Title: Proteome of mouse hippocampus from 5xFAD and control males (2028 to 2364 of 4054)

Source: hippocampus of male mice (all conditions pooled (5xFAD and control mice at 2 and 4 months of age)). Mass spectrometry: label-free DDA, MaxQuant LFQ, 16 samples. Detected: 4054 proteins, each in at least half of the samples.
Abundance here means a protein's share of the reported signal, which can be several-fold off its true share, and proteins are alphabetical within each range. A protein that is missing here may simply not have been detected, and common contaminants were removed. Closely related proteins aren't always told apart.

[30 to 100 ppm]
Mitochondrial potassium channel ATP-binding subunit (Abcb8); ATP-binding cassette sub-family D member 3 (Abcd3); Phosphatidylserine lipase ABHD16A (Abhd16a); Tyrosine-protein kinase ABL2 (Abl2); Costars family protein ABRACL (Abracl); Acetyl-CoA carboxylase 1 (Acaca); Medium-chain specific acyl-CoA dehydrogenase, mitochondrial (Acadm); Fatty acid CoA ligase Acsl3 (Acsl3); Acetyl-coenzyme A synthetase, cytoplasmic (Acss2); Acylphosphatase-2 (Acyp2); Disintegrin and metalloproteinase domain-containing protein 10 (Adam10); Adhesion G protein-coupled receptor B1 (Adgrb1); Adipose-secreted signaling protein (Adissp); 2-aminoethanethiol dioxygenase (Ado); ADP-ribosylhydrolase ARH1 (Adprh); Adenylosuccinate synthetase isozyme 1 (Adss1).
Arf-GAP domain and FG repeat-containing protein 2 (Agfg2); Protein argonaute-2 (Ago2); 1-acyl-sn-glycerol-3-phosphate acyltransferase gamma (Agpat3); Adenylate kinase 2, mitochondrial (Ak2); Delta-1-pyrroline-5-carboxylate synthase (Aldh18a1); THO complex subunit 4 (Alyref/Alyref2); AMP deaminase 3 (Ampd3); Rabankyrin-5 (Ankfy1); Amyloid-beta A4 precursor protein-binding family A member 1 (Apba1); Amyloid-beta A4 precursor protein-binding family A member 2 (Apba2); Apoptosis inhibitor 5 (Api5); Apolipoprotein A-II (Apoa2); ADP-ribosylation factor 4 (Arf4); Arginine and glutamate-rich protein 1 (Arglu1); Rho GTPase-activating protein 21 (Arhgap21); Rho GTPase-activating protein 23 (Arhgap23).
Rho GTPase-activating protein 5 (Arhgap5); ADP-ribosylation factor-like protein 8A (Arl8a); Armadillo repeat-containing protein 10 (Armc10); cAMP-regulated phosphoprotein 19 (Arpp19); Acid ceramidase (Asah1); Arf-GAP with SH3 domain, ANK repeat and PH domain-containing protein 2 (Asap2); Autophagy-related protein 2 homolog B (Atg2b); Ubiquitin-like modifier-activating enzyme ATG7 (Atg7); V-type proton ATPase subunit G 1 (Atp6v1g1); Probable phospholipid-transporting ATPase IIA (Atp9a); Ataxin-2 (Atxn2); BAG family molecular chaperone regulator 5 (Bag5); BCAS3 microtubule associated cell migration factor (Bcas3); Mitochondrial chaperone BCS1 (Bcs1l); Bridge-like lipid transfer protein family member 3B (Bltp3b); BolA-like protein 2 (Bola2).
Bisphosphoglycerate mutase (Bpgm); Serine/threonine-protein kinase B-raf (Braf); BRI3-binding protein (Bri3bp); Complement C1q subcomponent subunit B (C1qb); Complement C1q subcomponent subunit C (C1qc); Complement C3 (C3); Carbonic anhydrase 1 (Ca1); Voltage-dependent N-type calcium channel subunit alpha-1B (Cacna1b); Voltage-dependent L-type calcium channel subunit beta-1 (Cacnb1); Voltage-dependent calcium channel gamma-3 subunit (Cacng3); Calcium-dependent secretion activator 2 (Cadps2); Calmodulin-regulated spectrin-associated protein 1 (Camsap1); Calmodulin-regulated spectrin-associated protein 3 (Camsap3); F-actin-capping protein subunit alpha-1 (Capza1); PAT complex subunit CCDC47 (Ccdc47); Coiled-coil domain-containing protein 6 (Ccdc6).
Cadherin-11 (Cdh11); Protein CDV3 (Cdv3); CUGBP Elav-like family member 4 (Celf4); Charged multivesicular body protein 2a (Chmp2a); Calcineurin B homologous protein 1 (Chp1); H(+)/Cl(-) exchange transporter 3 (Clcn3); Calmin (Clmn); Mitochondrial disaggregase (Clpb); Calsyntenin-1 (Clstn1); UMP-CMP kinase 2, mitochondrial (Cmpk2); Calponin-3 (Cnn3); CCR4-NOT transcription complex subunit 1 (Cnot1); Bifunctional coenzyme A synthase (Coasy); Collagen alpha-1(I) chain (Col1a1); Collagen alpha-2(IV) chain (Col4a2); Coatomer subunit gamma-1 (Copg1).
COP9 signalosome complex subunit 8 (Cops8); Copine-7 (Cpne7); Carnitine O-acetyltransferase (Crat); Protein disulfide isomerase Creld1 (Creld1); Cysteine-rich protein 1 (Crip1); Casein kinase I isoform alpha (Csnk1a1); Chondroitin sulfate proteoglycan 5 (Cspg5); Cullin-4A (Cul4a); Ubiquitin carboxyl-terminal hydrolase CYLD (Cyld); Diacylglycerol lipase-alpha (Dagla); Dephospho-CoA kinase domain-containing protein (Dcakd); m7GpppX diphosphatase (Dcps); Dynactin subunit 4 (Dctn4); Putative hydrolase DDAH2 (Ddah2); ATP-dependent RNA helicase DDX19A (Ddx19a); 2,4-dienoyl-CoA reductase [(3E)-enoyl-CoA-producing], mitochondrial (Decr1).
DnaJ homolog subfamily A member 4 (Dnaja4); DnaJ homolog subfamily B member 1 (Dnajb1); DnaJ homolog subfamily C member 8 (Dnajc8); Dipeptidyl peptidase 9 (Dpp9); Enoyl-CoA delta isomerase 2 (Eci2); Elongation factor-like GTPase 1 (Efl1); Eukaryotic translation initiation factor 1 (Eif1/Eif1b); Eukaryotic translation initiation factor 3 subunit G (Eif3g); Eukaryotic translation initiation factor 4 gamma 2 (Eif4g2); EARP and GARP complex-interacting protein 1 (Eipr1); ELAV-like protein 3 (Elavl3); Elongator complex protein 1 (Elp1); Echinoderm microtubule-associated protein-like 2 (Eml2); Ephrin type-B receptor 2 (Ephb2); Endoplasmic reticulum-Golgi intermediate compartment protein 1 (Ergic1); Enhancer of rudimentary homolog (Erh).
ERI1 exoribonuclease 3 (Eri3); Endoplasmic reticulum resident protein 29 (Erp29); Persulfide dioxygenase ETHE1, mitochondrial (Ethe1); FAS-associated factor 2 (Faf2); Fumarylacetoacetase (Fah); Protein FAM98B (Fam98b); rRNA 2'-O-methyltransferase fibrillarin (Fbl); RNA 2'-O-methyltransferase FBLL1 (Fbll1); F-box only protein 2 (Fbxo2); Fibroblast growth factor 12 (Fgf12); Peptidyl-prolyl cis-trans isomerase FKBP2 (Fkbp2); Formin-2 (Fmn2); Formin-like protein 1 (Fmnl1); Formin-like protein 2 (Fmnl2); Tyrosine-protein kinase Fyn (Fyn); Lysosomal alpha-glucosidase (Gaa).
GTPase-activating protein and VPS9 domain-containing protein 1 (Gapvd1); Glutamine amidotransferase-like class 1 domain-containing protein 1 (Gatd1); Glutamate--cysteine ligase catalytic subunit (Gclc); ADP-ribosylation factor-binding protein GGA3 (Gga3); PDZ domain-containing protein GIPC1 (Gipc1); Guanine nucleotide-binding protein subunit beta-4 (Gnb4); Glucosamine-6-phosphate deaminase 1 (Gnpda1); G-protein coupled receptor family C group 5 member B (Gprc5b); Intracellular hyaluronan-binding protein 4 (Habp4); Host cell factor 1 (Hcfc1); Hydroxymethylglutaryl-CoA synthase, cytoplasmic (Hmgcs1); Non-histone chromosomal protein HMG-17 (Hmgn2); Heterogeneous nuclear ribonucleoprotein U-like protein 1 (Hnrnpul1); Homer protein homolog 3 (Homer3); Inactive hydroxysteroid dehydrogenase-like protein 1 (Hsdl1); Isopentenyl-diphosphate Delta-isomerase 1 (Idi1).
Immunoglobulin-like domain-containing receptor 2 (Ildr2); Inosine-5'-monophosphate dehydrogenase 2 (Impdh2); Immunity-related GTPase family Q protein (Irgq); Isochorismatase domain-containing protein 2A (Isoc2a); IST1 homolog (Ist1); Integrin alpha-V (Itgav); Integrin beta-1 (Itgb1); Integrin beta-8 (Itgb8); Intersectin-2 (Itsn2); Junctional adhesion molecule C (Jam3); A-type voltage-gated potassium channel KCND2 (Kcnd2); ATP-sensitive inward rectifier potassium channel 10 (Kcnj10); Potassium voltage-gated channel subfamily KQT member 2 (Kcnq2); Kinesin-associated protein 3 (Kifap3); Mast/stem cell growth factor receptor Kit (Kit); Importin subunit alpha-5 (Kpna1).
LETM1 domain-containing protein 1 (Letmd1); Protein lin-7 homolog B (Lin7b); Protein ERGIC-53 (Lman1); LIM domain only 7 (Lmo7); Endoplasmic reticulum junction formation protein lunapark (Lnpk); Volume-regulated anion channel subunit LRRC8A (Lrrc8a); Putative RNA-binding protein Luc7-like 2 (Luc7l2); Leucine zipper protein 1 (Luzp1); ADP-ribose glycohydrolase MACROD1 (Macrod1); ADP-ribose glycohydrolase MACROD2 (Macrod2); Dual specificity mitogen-activated protein kinase kinase 2 (Map2k2); Dual specificity mitogen-activated protein kinase kinase 6 (Map2k6); MAP6 domain-containing protein 1 (Map6d1); Ensconsin (Map7); MAP/microtubule affinity-regulating kinase 4 (Mark4); Microtubule-associated serine/threonine-protein kinase 3 (Mast3).
Malignant T-cell-amplified sequence 1 (Mcts1); LRP chaperone MESD (Mesd); Methionine aminopeptidase 2 (Metap2); MICOS complex subunit Mic10 (Micos10); Malectin (Mlec); Protein MON2 homolog (Mon2); Mitochondrial pyruvate carrier 1 (Mpc1); Ras-related protein M-Ras (Mras); Metallothionein-2 (Mt2); Murinoglobulin-1 (Mug1); Nucleosome assembly protein 1-like 1 (Nap1l1); Nuclear distribution protein nudE-like 1 (Ndel1); E3 ubiquitin-protein ligase NEDD4 (Nedd4); Protein kinase C-binding protein NELL2 (Nell2); Nidogen-1 (Nid1); Deaminated glutathione amidase (Nit1).
Neurolysin, mitochondrial (Nln); Nucleoside diphosphate kinase 3 (Nme3); Nucleolar and coiled-body phosphoprotein 1 (Nolc1); RNA-binding protein Nova-2 (Nova2); Nardilysin (Nrdc); Diphosphoinositol polyphosphate phosphohydrolase 3-beta (Nudt11/Nudt10); Cleavage and polyadenylation specificity factor subunit 5 (Nudt21); Inositol polyphosphate 5-phosphatase OCRL (Ocrl); Polyadenylate-binding protein-interacting protein 1 (Paip1); Serine/threonine-protein kinase PAK 2 (Pak2); Mitochondrial import inner membrane translocase subunit TIM16 (Pam16); Poly [ADP-ribose] polymerase 1 (Parp1); Protein PBDC1 (Pbdc1); Prenylcysteine oxidase 1-like (Pcyox1l); Programmed cell death protein 10 (Pdcd10); 3-phosphoinositide-dependent protein kinase 1 (Pdpk1).
Pyruvate dehydrogenase phosphatase regulatory subunit, mitochondrial (Pdpr); PiggyBac transposable element-derived protein 5 (Pgbd5); Phosphoacetylglucosamine mutase (Pgm3); Phosphorylase b kinase regulatory subunit alpha, skeletal muscle isoform (Phka1); Phosphoinositide 3-kinase regulatory subunit 4 (Pik3r4); Phosphatidylinositol transfer protein beta isoform (Pitpnb); Inactive phospholipase C-like protein 1 (Plcl1); PI-PLC X domain-containing protein 3 (Plcxd3); Plexin-B2 (Plxnb2); Mitochondrial-processing peptidase subunit beta (Pmpcb); Pyridoxine-5'-phosphate oxidase (Pnpo); Polyribonucleotide nucleotidyltransferase 1, mitochondrial (Pnpt1); Protein phosphatase 1B (Ppm1b); Protein phosphatase 1 regulatory subunit 1B (Ppp1r1b); Serine/threonine-protein phosphatase 2A 56 kDa regulatory subunit alpha isoform (Ppp2r5a); Serine/threonine-protein phosphatase 6 regulatory subunit 2 (Ppp6r2).
Serine/threonine-protein phosphatase 6 regulatory subunit 3 (Ppp6r3); Palmitoyl-protein thioesterase 1 (Ppt1); cAMP-dependent protein kinase type I-beta regulatory subunit (Prkar1b); Protein arginine N-methyltransferase 5 (Prmt5); Protein arginine N-methyltransferase 8 (Prmt8); Phosphoribosyl pyrophosphate synthase-associated protein 1 (Prpsap1); Proline rich 36 (Prr36); Protein PRRC2A (Prrc2a); Exopolyphosphatase PRUNE1 (Prune1); Focal adhesion kinase 1 (Ptk2); Receptor-type tyrosine-protein phosphatase epsilon (Ptpre); Peptidyl-tRNA hydrolase 2, mitochondrial (Ptrh2); Poly(U)-binding-splicing factor PUF60 (Puf60); Pyrroline-5-carboxylate reductase 3 (Pycr3); Rab11 family-interacting protein 5 (Rab11fip5); Ras-related protein Rab-15 (Rab15).
Ras-related protein Rab-39B (Rab39b); Ras-related protein Rab-4B (Rab4b); Rab-like protein 6 (Rabl6); Ral GTPase-activating protein subunit beta (Ralgapb); Ras-specific guanine nucleotide-releasing factor 2 (Rasgrf2); Histone-binding protein RBBP4 (Rbbp4); RNA-binding protein 3 (Rbm3); Protein RCC2 (Rcc2); RalBP1-associated Eps domain-containing protein 1 (Reps1); RIMS-binding protein 2 (Rimbp2); Ras and Rab interactor 1 (Rin1); Regulator of microtubule dynamics protein 3 (Rmdn3); mRNA cap guanine-N(7) methyltransferase (Rnmt); RNA-binding protein Ro60 (RO60); Replication protein A 70 kDa DNA-binding subunit (Rpa1); Large ribosomal subunit protein eL36 (Rpl36).
Small ribosomal subunit protein uS14 (Rps29); Ras-related GTP-binding protein A (Rraga); Ras-related protein R-Ras (Rras); Protein S100-A13 (S100a13); Small COPII coat GTPase SAR1B (Sar1b); Syntenin-1 (Sdcbp); Succinate dehydrogenase cytochrome b560 subunit, mitochondrial (Sdhc); SEC24 homolog B, COPII coat complex component (Sec24b); SEC24 homolog C, COPII coat complex component (Sec24c); Methanethiol oxidase (Selenbp1/Selenbp2); Splicing factor 1 (Sf1); Splicing factor 3B subunit 2 (Sf3b2); Small glutamine-rich tetratricopeptide repeat-containing protein beta (Sgtb); Signal-induced proliferation-associated 1-like protein 3 (Sipa1l3); Sodium-dependent phosphate transporter 2 (Slc20a2); Mitochondrial glutamate carrier 2 (Slc25a18).
Mitochondrial carnitine/acylcarnitine carrier protein (Slc25a20); Mitochondrial nicotinamide adenine dinucleotide transporter SLC25A51 (Slc25a51); Sodium bicarbonate cotransporter 3 (Slc4a7); Large neutral amino acids transporter small subunit 1 (Slc7a5); Large neutral amino acids transporter small subunit 2 (Slc7a8); Protein-lysine N-trimethyltransferase SMYD5 (Smyd5); Synaptosomal-associated protein 29 (Snap29); U1 small nuclear ribonucleoprotein A (Snrpa); U2 small nuclear ribonucleoprotein B'' (Snrpb2); Small nuclear ribonucleoprotein Sm D3 (Snrpd3); Alpha-1-syntrophin (Snta1); Sorting nexin-4 (Snx4); Sorting nexin-6 (Snx6); Sorbitol dehydrogenase (Sord); C-Jun-amino-terminal kinase-interacting protein 4 (Spag9); Mitochondrial inner membrane m-AAA protease component paraplegin (Spg7).
Spermidine synthase (Srm); Signal recognition particle subunit SRP68 (Srp68); Serine/arginine repetitive matrix protein 2 (Srrm2); Stromal interaction molecule 1 (Stim1); Serine/threonine-protein kinase 24 (Stk24); Serine/threonine-protein kinase 32C (Stk32c); Stathmin-3 (Stmn3); Stomatin-like protein 2, mitochondrial (Stoml2); Synergin gamma (Synrg); Transcription factor A, mitochondrial (Tfam); Acyl-coenzyme A thioesterase THEM4 (Them4); Protein THEM6 (Them6); Mitochondrial import inner membrane translocase subunit Tim8 A (Timm8a1); Tight junction protein 2 (Tjp2); Transmembrane 9 superfamily member 2 (Tm9sf2); Transmembrane protein 11, mitochondrial (Tmem11).
Transmembrane protein 33 (Tmem33); Transmembrane protein 9B (Tmem9b); Lamina-associated polypeptide 2, isoforms beta/delta/epsilon/gamma (Tmpo); Protein disulfide-isomerase TMX3 (Tmx3); Tumor necrosis factor alpha-induced protein 8-like protein 3 (Tnfaip8l3); Target of Myb1 membrane trafficking protein (Tom1); Mitochondrial import receptor subunit TOM20 homolog (Tomm20); DNA topoisomerase 2-beta (Top2b); Tripeptidyl-peptidase 1 (Tpp1); Trafficking protein particle complex subunit 10 (Trappc10); Trafficking protein particle complex subunit 9 (Trappc9); CCA tRNA nucleotidyltransferase 1, mitochondrial (Trnt1); TSC22 domain family protein 1 (Tsc22d1); Tumor susceptibility gene 101 protein (Tsg101); Protein tweety homolog 3 (Ttyh3); Thioredoxin, mitochondrial (Txn2).
Splicing factor U2AF 65 kDa subunit (U2af2); NEDD8-activating enzyme E1 catalytic subunit (Uba3); SUMO-conjugating enzyme UBC9 (Ube2i); Ubiquitin-conjugating enzyme E2 K (Ube2k); Ubiquitin-like protein 4A (Ubl4a); UBX domain-containing protein 1 (Ubxn1); Ubiquitin recognition factor in ER-associated degradation protein 1 (Ufd1); Ubiquitin carboxyl-terminal hydrolase 46 (Usp46); Vesicle-associated membrane protein 1 (Vamp1); Vacuolar protein sorting-associated protein 16 homolog (Vps16); Vacuolar protein sorting-associated protein 26A (Vps26a); Vacuolar protein sorting-associated protein VTA1 homolog (Vta1); von Willebrand factor A domain-containing protein 5A (Vwa5a); von Willebrand factor A domain-containing protein 8 (Vwa8); WAS/WASL-interacting protein family member 2 (Wipf2); Serine/threonine-protein kinase WNK2 (Wnk2).
YTH domain-containing family protein 3 (Ythdf3).